# Hippocampal proteome of adult male mice 24 h after pilocarpine-induced status epilepticus versus mock treatment

Status epilepticus was induced in adult male C57BL/6N mice with pilocarpine, a muscarinic agonist, after scopolamine methyl nitrate pretreatment, and was terminated 40 min after onset with diazepam. Mock-treated mice received saline in place of pilocarpine but the same diazepam. The hippocampus was dissected 24 h later, early in the latent period before spontaneous seizures develop, and proteins were quantified with isobaric tandem mass tags.

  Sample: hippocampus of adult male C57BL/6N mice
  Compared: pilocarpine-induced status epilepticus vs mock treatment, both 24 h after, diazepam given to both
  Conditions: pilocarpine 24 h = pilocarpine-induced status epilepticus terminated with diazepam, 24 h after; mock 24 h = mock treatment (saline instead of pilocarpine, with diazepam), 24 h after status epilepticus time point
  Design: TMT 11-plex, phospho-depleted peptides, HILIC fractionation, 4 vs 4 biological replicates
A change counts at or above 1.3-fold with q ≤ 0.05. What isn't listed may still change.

Of 5595 proteins tested, 42 were higher and 7 lower in “pilocarpine 24 h” than in “mock 24 h”.

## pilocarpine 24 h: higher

| symbol | name | fold |
| --- | --- | --- |
| Hspb1 | Heat shock protein beta-1 | 4.1x |
| Serpina3n | Serine protease inhibitor A3N | 4x |
| Hp | Haptoglobin | 3.1x |
| Serpine1 | Plasminogen activator inhibitor 1 | 2.8x |
| Mt2 | Metallothionein-2 | 2.4x |
| Flnc | Filamin-C | 2.2x |
| Apod | Apolipoprotein D | 2.2x |
| Ptgs2 | Prostaglandin G/H synthase 2 | 2.1x |
| Nptx2 | Neuronal pentraxin-2 | 2x |
| Hspa1a | Heat shock 70 kDa protein 1A | 2x |
| Lgals3 | Galectin-3 | 2x |
| Vgf | Neurosecretory protein VGF | 1.9x |
| Hspb6 | Heat shock protein beta-6 | 1.9x |
| Mt1 | Metallothionein-1 | 1.8x |
| Sdc4 | Syndecan-4 | 1.8x |
| Thbs4 | Thrombospondin-4 | 1.7x |
| Clu | Clusterin | 1.7x |
| Nes | Nestin | 1.7x |
| Arc | Activity-regulated cytoskeleton-associated protein | 1.6x |
| Jun | Transcription factor Jun | 1.6x |
| Itih4 | Inter alpha-trypsin inhibitor, heavy chain 4 | 1.6x |
| Dnajb5 | DnaJ homolog subfamily B member 5 | 1.5x |
| Pcdh8 | Protocadherin-8 | 1.5x |
| Hspb8 | Heat shock protein beta-8 | 1.4x |
| Clstn2 | Calsyntenin-2 | 1.4x |
| Pdlim4 | PDZ and LIM domain protein 4 | 1.4x |
| Acsl4 | Long-chain-fatty-acid--CoA ligase 4 | 1.4x |
| Htra1 | Serine protease HTRA1 | 1.4x |
| Cd44 | CD44 antigen | 1.4x |
| Srxn1 | Sulfiredoxin-1 | 1.4x |
| Ddx21 | Nucleolar RNA helicase 2 | 1.4x |
| Phf20l1 | PHD finger protein 20-like protein 1 | 1.4x |
| Gfap | Glial fibrillary acidic protein | 1.4x |
| Capg | Macrophage-capping protein | 1.4x |
| Glipr2 | Golgi-associated plant pathogenesis-related protein 1 | 1.4x |
| Nek6 | Serine/threonine-protein kinase Nek6 | 1.4x |
| Chga | Chromogranin-A | 1.4x |
| Stat3 | Signal transducer and activator of transcription 3 | 1.3x |
| Ybx1 | Y-box-binding protein 1 | 1.3x |
| Bag3 | BAG family molecular chaperone regulator 3 | 1.3x |
| Pcna | Proliferating cell nuclear antigen | 1.3x |
| Tagln2 | Transgelin-2 | 1.3x |

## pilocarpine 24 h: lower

| symbol | name | fold |
| --- | --- | --- |
| Necab1 | N-terminal EF-hand calcium-binding protein 1 | 1.6x |
| Hivep2 | Transcription factor HIVEP2 | 1.5x |
| Col1a1 | Collagen alpha-1(I) chain | 1.5x |
| Col1a2 | Collagen alpha-2(I) chain | 1.4x |
| Pdcd4 | Programmed cell death protein 4 | 1.4x |
| Kcnj16 | Inward rectifier potassium channel 16 | 1.3x |
| Grm8 | Metabotropic glutamate receptor 8 | 1.3x |

The rising proteins form a reactive-glia and stress signature: heat shock proteins (Hspb1, Hspb6, Hspb8, Hspa1a), metallothioneins, Serpina3n, clusterin, nestin, CD44 and galectin-3, together with activity-regulated neuronal proteins such as Arc, Vgf, Nptx2 and cyclooxygenase-2 (Ptgs2). Haptoglobin and inter-alpha-trypsin inhibitor heavy chain 4 are mainly plasma proteins, so part of their rise may reflect blood-brain barrier leakage after seizures. The fall in type I collagen may partly reflect how much meninges came with each dissection.